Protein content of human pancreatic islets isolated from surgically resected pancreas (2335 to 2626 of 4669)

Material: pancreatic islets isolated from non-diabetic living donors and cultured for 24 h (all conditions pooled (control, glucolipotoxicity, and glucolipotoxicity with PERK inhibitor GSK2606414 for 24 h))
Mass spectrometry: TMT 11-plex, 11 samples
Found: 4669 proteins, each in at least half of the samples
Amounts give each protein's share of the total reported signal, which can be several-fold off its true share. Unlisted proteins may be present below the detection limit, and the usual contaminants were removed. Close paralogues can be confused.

rank,gene name,protein name,share (ppm)
2335,SRXN1,Sulfiredoxin-1,66
2336,EIF2AK2,"Interferon-induced, double-stranded RNA-activated protein kinase",66
2337,FKBP5,Peptidyl-prolyl cis-trans isomerase FKBP5,66
2338,CHMP1A,Charged multivesicular body protein 1A,65
2339,VAV2,Guanine nucleotide exchange factor VAV2,65
2340,BROX,BRO1 domain-containing protein BROX,65
2341,PIK3R1,Phosphatidylinositol 3-kinase regulatory subunit alpha,65
2342,NCBP1,Nuclear cap-binding protein subunit 1,65
2343,DUSP23,Dual specificity protein phosphatase 23,65
2344,OLFM4,Olfactomedin-4,65
2345,NASP,Nuclear autoantigenic sperm protein,65
2346,IPO7,Importin-7,65
2347,SPATA20,Spermatogenesis-associated protein 20,65
2348,TRIM56,E3 ubiquitin-protein ligase TRIM56,65
2349,RBM17,Splicing factor 45,65
2350,SON,Protein SON,65
2351,NXF1,Nuclear RNA export factor 1,65
2352,MACO1,Macoilin,65
2353,GSTZ1,maleylacetoacetate isomerase,65
2354,DNPH1,5-hydroxymethyl-dUMP N-hydrolase,65
2355,DIABLO,Diablo IAP-binding mitochondrial protein,64
2356,GOLPH3,Golgi phosphoprotein 3,64
2357,GAK,Cyclin-G-associated kinase,64
2358,XRCC1,DNA repair protein XRCC1,64
2359,DHRS11,Dehydrogenase/reductase SDR family member 11,64
2360,OAT,"Ornithine aminotransferase, mitochondrial",64
2361,FLAD1,FAD synthase,64
2362,PANK4,4'-phosphopantetheine phosphatase,64
2363,EVPL,Envoplakin,64
2364,ATP6V0A2,V-type proton ATPase 116 kDa subunit a 2,64
2365,PLSCR1,Phospholipid scramblase 1,64
2366,JUNB,Transcription factor JunB,64
2367,DTX3L,E3 ubiquitin-protein ligase DTX3L,64
2368,M6PR,Cation-dependent mannose-6-phosphate receptor,64
2369,ANKFY1,Rabankyrin-5,64
2370,TMED1,Transmembrane emp24 domain-containing protein 1,64
2371,NRCAM,Neuronal cell adhesion molecule,64
2372,INF2,Inverted formin 2,64
2373,FTO,Alpha-ketoglutarate-dependent dioxygenase FTO,64
2374,TAP2,ABC-type antigen peptide transporter,64
2375,SH2D4A,SH2 domain-containing protein 4A,64
2376,LGALS8,Galectin-8,64
2377,VPS28,Vacuolar protein sorting-associated protein 28 homolog,63
2378,UBE3C,Ubiquitin-protein ligase E3C,63
2379,HEATR5B,HEAT repeat-containing protein 5B,63
2380,BAZ1B,Tyrosine-protein kinase BAZ1B,63
2381,RABGGTA,Geranylgeranyl transferase type-2 subunit alpha,63
2382,DGUOK,"Deoxyguanosine kinase, mitochondrial",63
2383,VCAM1,Vascular cell adhesion protein 1,63
2384,NUP54,Nucleoporin 54,63
2385,TBK1,TANK binding kinase 1,63
2386,SNAP23,Synaptosomal-associated protein 23,63
2387,CHERP,Calcium homeostasis endoplasmic reticulum protein,63
2388,DBN1,Drebrin,63
2389,RANBP1,RAN binding protein 1,63
2390,RBM12B,RNA-binding protein 12B,63
2391,SF3A3,Splicing factor 3A subunit 3,63
2392,FNDC3B,Fibronectin type III domain-containing protein 3B,63
2393,KIF21A,Kinesin-like protein KIF21A,62
2394,PELO,Protein pelota homolog,62
2395,GSDMD,"Gasdermin domain containing 1, isoform CRA_d",62
2396,PLRG1,Pleiotropic regulator 1,62
2397,VIRMA,Protein virilizer homolog,62
2398,A0A0B4J2A0,Carbohydrate kinase FGGY N-terminal domain-containing protein,62
2399,NES,Nestin,62
2400,NPTX2,Neuronal pentraxin-2,62
2401,FAM91A1,Protein FAM91A1,62
2402,NOL6,Nucleolar protein 6,62
2403,CSTF2,Cleavage stimulation factor subunit 2,62
2404,TNS3,Tensin-3,62
2405,RPA2,Replication protein A 32 kDa subunit,62
2406,COMMD5,COMM domain-containing protein 5,62
2407,STK38L,Serine/threonine-protein kinase 38-like,62
2408,RMDN3,Regulator of microtubule dynamics protein 3,62
2409,MBNL2,Muscleblind like splicing regulator 2,62
2410,CELF1,"CUG triplet repeat, RNA binding protein 1, isoform CRA_c",62
2411,CARM1,Histone-arginine methyltransferase CARM1,62
2412,WDR26,WD repeat domain 26,62
2413,TMED3,Transmembrane emp24 domain-containing protein 3,62
2414,MRPL15,Large ribosomal subunit protein uL15m,62
2415,OGT,UDP-N-acetylglucosamine--peptide N-acetylglucosaminyltransferase 110 kDa subunit,62
2416,RBBP4,Histone-binding protein RBBP4,61
2417,SPATS2L,SPATS2-like protein,61
2418,COPE,Coatomer subunit epsilon,61
2419,MTX3,Metaxin-3,61
2420,LARS2,"Leucine--tRNA ligase, mitochondrial",61
2421,DUS4L-BCAP29,DUS4L-BCAP29 readthrough,61
2422,COLGALT1,Procollagen galactosyltransferase 1,61
2423,TBL3,Transducin beta-like protein 3,61
2424,SVIL,Supervillin,61
2425,CUL1,Cullin-1,61
2426,ARSA,Arylsulfatase A,61
2427,ICA1,Islet cell autoantigen 1,61
2428,SPTB,"Spectrin beta chain, erythrocytic",61
2429,NQO2,Ribosyldihydronicotinamide dehydrogenase [quinone],60
2430,FKBP8,Peptidyl-prolyl cis-trans isomerase FKBP8,60
2431,HECTD1,E3 ubiquitin-protein ligase HECTD1,60
2432,TCIRG1,V-type proton ATPase 116 kDa subunit a 3,60
2433,INTS1,Integrator complex subunit 1,60
2434,SEH1L,Nucleoporin SEH1,60
2435,QSOX2,Sulfhydryl oxidase 2,60
2436,SUGT1,Protein SGT1 homolog,60
2437,EPHA2,Ephrin type-A receptor 2,60
2438,GTPBP4,GTP-binding protein 4,60
2439,DRG1,Developmentally-regulated GTP-binding protein 1,60
2440,PTRHD1,Putative peptidyl-tRNA hydrolase PTRHD1,60
2441,ZNF638,Zinc finger protein 638,60
2442,GTPBP1,GTP-binding protein 1,60
2443,MRPL38,Large ribosomal subunit protein mL38,60
2444,ERICH5,Glutamate-rich protein 5,60
2445,PUS1,Pseudouridylate synthase 1 homolog,60
2446,WDR91,WD repeat-containing protein 91,60
2447,TRIM33,E3 ubiquitin-protein ligase TRIM33,60
2448,GRB10,Growth factor receptor bound protein 10,60
2449,DCTN4,Dynactin subunit 4,60
2450,EXOC2,Exocyst complex component 2,60
2451,WRNIP1,ATPase WRNIP1,59
2452,NEDD4L,E3 ubiquitin-protein ligase NEDD4-like,59
2453,PPID,Peptidyl-prolyl cis-trans isomerase D,59
2454,PAXX,Protein PAXX,59
2455,MFGE8,Lactadherin,59
2456,MXRA7,Matrix-remodeling-associated protein 7,59
2457,GNA13,Guanine nucleotide-binding protein subunit alpha-13,59
2458,ACAD10,Acyl-CoA dehydrogenase family member 10,59
2459,MAVS,Mitochondrial antiviral-signaling protein,59
2460,LYPLA2,Acyl-protein thioesterase 2,59
2461,COX7A2,Cytochrome c oxidase subunit 7A2,59
2462,ABI1,Abl interactor 1,59
2463,SLC38A10,Solute carrier family 38 member 10,59
2464,FHL1,Four and a half LIM domains protein 1,59
2465,YTHDF2,YTH domain-containing family protein 2,59
2466,SKIC8,Superkiller complex protein 8,59
2467,XPO4,Exportin-4,59
2468,NAE1,NEDD8-activating enzyme E1 regulatory subunit,59
2469,CTDP1,RNA polymerase II subunit A C-terminal domain phosphatase,59
2470,TBC1D9B,TBC1 domain family member 9B,59
2471,STX12,Syntaxin-12,59
2472,PBDC1,Protein PBDC1,59
2473,SLC16A10,Monocarboxylate transporter 10,59
2474,LGMN,Legumain,59
2475,HLTF,Helicase-like transcription factor,59
2476,TCAF1,TRPM8 channel-associated factor 1,59
2477,TAGLN,Transgelin,58
2478,FAF2,FAS-associated factor 2,58
2479,PGM2L1,"Glucose 1,6-bisphosphate synthase",58
2480,MTMR1,"Phosphatidylinositol-3,5-bisphosphate 3-phosphatase",58
2481,APPL2,DCC-interacting protein 13-beta,58
2482,TAF15,TATA-binding protein-associated factor 2N,58
2483,NUDT2,Bis(5'-nucleosyl)-tetraphosphatase [asymmetrical],58
2484,KRAS,GTPase KRas,58
2485,GNPNAT1,Glucosamine 6-phosphate N-acetyltransferase,58
2486,KATNA1,Katanin p60 ATPase-containing subunit A1,58
2487,GM2A,Ganglioside GM2 activator,58
2488,DIAPH2,Protein diaphanous homolog 2,58
2489,TMOD1,Tropomodulin-1,58
2490,MSRA,Mitochondrial peptide methionine sulfoxide reductase,58
2491,EMC3,ER membrane protein complex subunit 3,58
2492,CFL2,Cofilin-2,58
2493,SLCO2A1,Solute carrier organic anion transporter family member 2A1,58
2494,TUBGCP2,Gamma-tubulin complex component,58
2495,TMEM30A,Cell cycle control protein 50A,58
2496,MRPL1,Large ribosomal subunit protein uL1m,58
2497,STMN1,Stathmin,57
2498,CA1,Carbonic anhydrase 1,57
2499,ECHDC2,"Enoyl-CoA hydratase domain-containing protein 2, mitochondrial",57
2500,MRPS18A,Mitochondrial ribosomal protein S18A,57
2501,RBPJ,Recombining binding protein suppressor of hairless,57
2502,TRIOBP,TRIO and F-actin-binding protein,57
2503,H1-5,Histone H1.5,57
2504,SLC16A7,Monocarboxylate transporter 2,57
2505,PRPF31,U4/U6 small nuclear ribonucleoprotein Prp31,57
2506,CNOT10,CCR4-NOT transcription complex subunit 10,57
2507,FAM83H,Family with sequence similarity 83 member H,57
2508,RHOT1,Mitochondrial Rho GTPase 1,57
2509,TC2N,Tandem C2 domains nuclear protein,57
2510,PPIE,Peptidyl-prolyl cis-trans isomerase E,57
2511,HDAC6,Protein deacetylase HDAC6,57
2512,S100A4,Protein S100-A4,57
2513,NT5C,"5'(3')-deoxyribonucleotidase, cytosolic type",57
2514,GGT7,Glutathione hydrolase 7,57
2515,COG5,Conserved oligomeric Golgi complex subunit 5,57
2516,SNX3,Sorting nexin-3,57
2517,CPSF2,Cleavage and polyadenylation specificity factor subunit 2,56
2518,ATP6V1G1,V-type proton ATPase subunit G 1,56
2519,MAP4K4,Mitogen-activated protein kinase kinase kinase kinase 4,56
2520,STRN,Striatin,56
2521,RABL6,Rab-like protein 6,56
2522,TINAGL1,Tubulointerstitial nephritis antigen-like,56
2523,RBM22,Pre-mRNA-splicing factor RBM22,56
2524,GGH,Gamma-glutamyl hydrolase,56
2525,LSM8,U6 snRNA-associated Sm-like protein LSm8,56
2526,FBXO22,F-box only protein 22,56
2527,MYG1,MYG1 exonuclease,56
2528,MFN1,Mitofusin-1,56
2529,EPS15,Epidermal growth factor receptor substrate 15,56
2530,REG3A,Regenerating islet-derived protein 3-alpha,56
2531,PALS1,Protein PALS1,56
2532,EMC6,ER membrane protein complex subunit 6,56
2533,AUP1,Lipid droplet-regulating VLDL assembly factor AUP1,56
2534,SDR39U1,Epimerase family protein SDR39U1,56
2535,RBKS,Ribokinase,56
2536,SMARCC1,SWI/SNF complex subunit SMARCC1,56
2537,AAMP,Angio associated migratory cell protein,56
2538,DCTPP1,dCTP pyrophosphatase 1,56
2539,PDE5A,"cGMP-specific 3',5'-cyclic phosphodiesterase",56
2540,PAFAH1B2,Platelet-activating factor acetylhydrolase IB subunit alpha2,56
2541,SLC12A4,Solute carrier family 12 member 4,56
2542,MICOS13,MICOS complex subunit MIC13,56
2543,MBLAC2,Acyl-coenzyme A thioesterase MBLAC2,56
2544,LPCAT1,Lysophosphatidylcholine acyltransferase 1,55
2545,SERPING1,Serpin family G member 1,55
2546,RNASE1,Ribonuclease pancreatic,55
2547,TBCE,Tubulin-specific chaperone E,55
2548,CKMT1A,"Creatine kinase U-type, mitochondrial",55
2549,GRIPAP1,GRIP1-associated protein 1,55
2550,GABARAP,Gamma-aminobutyric acid receptor-associated protein,55
2551,ITGA5,Integrin alpha-5,55
2552,FECH,"Ferrochelatase, mitochondrial",55
2553,PCNP,PEST proteolytic signal-containing nuclear protein,55
2554,PPP1CC,Serine/threonine-protein phosphatase PP1-gamma catalytic subunit,55
2555,NXN,Nucleoredoxin,55
2556,GATB,"Glutamyl-tRNA(Gln) amidotransferase subunit B, mitochondrial",55
2557,HIP1,Huntingtin-interacting protein 1,55
2558,RAE1,mRNA export factor RAE1,55
2559,CUTA,Protein CutA,55
2560,FRAS1,Extracellular matrix organizing protein FRAS1,55
2561,EMC8,ER membrane protein complex subunit 8,55
2562,RALGAPB,Ral GTPase-activating protein subunit beta,55
2563,METAP1,Methionine aminopeptidase 1,55
2564,CRYBG1,Beta/gamma crystallin domain-containing protein 1,55
2565,LEMD3,Inner nuclear membrane protein Man1,55
2566,OCIAD2,OCIA domain-containing protein 2,55
2567,NPTN,Neuroplastin,54
2568,RBM6,RNA-binding protein 6,54
2569,NMNAT3,Nicotinamide-nucleotide adenylyltransferase,54
2570,GRB2,Growth factor receptor-bound protein 2,54
2571,UHRF2,E3 ubiquitin-protein ligase UHRF2,54
2572,VPS16,Vacuolar protein sorting-associated protein 16 homolog,54
2573,PRORP,Mitochondrial ribonuclease P catalytic subunit,54
2574,RASA1,Ras GTPase-activating protein 1,54
2575,MAP2K4,Dual specificity mitogen-activated protein kinase kinase 4,54
2576,TUBB4A,Tubulin beta-4A chain,54
2577,SIL1,SIL1 nucleotide exchange factor,54
2578,IK,Protein Red,54
2579,CTNNAL1,Alpha-catulin,54
2580,QTRT2,Queuine tRNA-ribosyltransferase accessory subunit 2,54
2581,TLK2,Serine/threonine-protein kinase tousled-like 2,54
2582,NDRG2,Protein NDRG2,54
2583,MRPS31,Small ribosomal subunit protein mS31,54
2584,CNNM3,Metal transporter CNNM3,54
2585,MICAL3,[F-actin]-monooxygenase MICAL3,54
2586,NPEPL1,Probable aminopeptidase NPEPL1,53
2587,DOCK5,Dedicator of cytokinesis protein 5,53
2588,EEFSEC,Selenocysteine-specific elongation factor,53
2589,GIMAP4,"GTPase, IMAP family member 4",53
2590,UCHL3,Ubiquitin carboxyl-terminal hydrolase isozyme L3,53
2591,YTHDF3,YTH N6-methyladenosine RNA binding protein 3,53
2592,SRC,Proto-oncogene tyrosine-protein kinase Src,53
2593,NDUFB9,NADH dehydrogenase [ubiquinone] 1 beta subcomplex subunit 9,53
2594,CYRIB,CYFIP related Rac1 interactor B,53
2595,SCRN2,Secernin 2,53
2596,CISD3,"CDGSH iron-sulfur domain-containing protein 3, mitochondrial",53
2597,CEPT1,Choline/ethanolamine phosphotransferase 1,53
2598,UBE2Z,Ubiquitin-conjugating enzyme E2 Z,53
2599,ICAM1,Intercellular adhesion molecule 1,53
2600,HLA-B,"HLA class I histocompatibility antigen, B alpha chain",53
2601,CA12,Carbonic anhydrase 12,53
2602,USP24,Ubiquitin carboxyl-terminal hydrolase 24,53
2603,ACSL4,Long-chain-fatty-acid--CoA ligase 4,53
2604,TP53BP1,TP53-binding protein 1,53
2605,NHP2,H/ACA ribonucleoprotein complex subunit 2,53
2606,CEMIP2,Cell surface hyaluronidase CEMIP2,53
2607,RRP1,Ribosomal RNA processing protein 1 homolog A,53
2608,STX7,Syntaxin-7,53
2609,GNG12,Guanine nucleotide-binding protein G(I)/G(S)/G(O) subunit gamma-12,53
2610,FMO5,Flavin-containing monooxygenase 5,53
2611,NAA25,"N-alpha-acetyltransferase 25, NatB auxiliary subunit",53
2612,TMC4,Transmembrane channel-like protein,52
2613,DDX27,Probable ATP-dependent RNA helicase DDX27,52
2614,PHF14,PHD finger protein 14,52
2615,GCLM,Glutamate--cysteine ligase regulatory subunit,52
2616,PPP1R12C,Protein phosphatase 1 regulatory subunit 12C,52
2617,TAPBP,Tapasin,52
2618,EIF6,Eukaryotic translation initiation factor 6,52
2619,GADD45GIP1,Large ribosomal subunit protein mL64,52
2620,MCL1,Induced myeloid leukemia cell differentiation protein Mcl-1,52
2621,ELP1,Elongator complex protein 1,52
2622,VPS50,Syndetin,52
2623,GTPBP6,Putative GTP-binding protein 6,52
2624,VPS52,Vacuolar protein sorting-associated protein 52 homolog,52
2625,ASCC1,Activating signal cointegrator 1 complex subunit 1,52
2626,CETN2,Centrin-2,52